Title: Mitochondrial Rho GTPase 1 (miro-1) in Caenorhabditis elegans [Q94263]

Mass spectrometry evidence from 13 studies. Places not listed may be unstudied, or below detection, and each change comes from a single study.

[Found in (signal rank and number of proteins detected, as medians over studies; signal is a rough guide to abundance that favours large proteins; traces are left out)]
  whole body [rank 2300 of 5200 (5 studies, 1900 to 3400)]
  L4 larva [rank 2600 of 6000 (1 study)]
  whole animal [rank 2900 of 5500 (2 studies, 2500 to 3400)]
  whole organism [rank 2900 of 5200 (2 studies, 2700 to 3100)]
  young adult [rank 3000 of 5200 (2 studies, 2700 to 3300)]

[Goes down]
  day 5 vs day 1 of adulthood, wild type [whole adult C. elegans worms]: 1.7-fold (n=4)

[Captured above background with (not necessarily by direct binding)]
  Sip1 pull-down vs pre-immune serum control, at 20 °C [antiserum co-immunoprecipitations from lysate of mixed-stage Caenorhabditis elegans worms]: 3-fold (n=3)
  Hsp16.2 pull-down vs pre-immune serum control, at 20 °C [antiserum co-immunoprecipitations from lysate of mixed-stage Caenorhabditis elegans worms]: 2.2-fold (n=3)
  TurboID::PRG-1 pull-down vs TurboID::PIE-1 3'UTR control [TurboID proximity-labelling pull-downs from adult Caenorhabditis elegans]: 5.5-fold (n=3)